== PF3D7_1004500 Uncharacterized protein, Plasmodium falciparum [Q8IJZ2] ==

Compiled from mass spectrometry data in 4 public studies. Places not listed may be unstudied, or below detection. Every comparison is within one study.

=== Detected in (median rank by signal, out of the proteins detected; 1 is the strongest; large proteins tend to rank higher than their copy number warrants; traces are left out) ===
- gametocytes [no. 640 of 4300 (1 study)]
- cultured cells [no. 1300 of 3800 (2 studies, 1200 to 1400)]
- asexual blood stage (Plasmodium falciparum with Homo sapiens) [no. 2100 of 5900 (1 study)]
- cultured cells (Plasmodium falciparum with Homo sapiens) [no. 1600 of 2500 (1 study)]

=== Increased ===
- Plasmodium falciparum parasites in cultured human red blood cells, whole cell lysate | GID2 knockout vs wild type | 2.1× (n=5)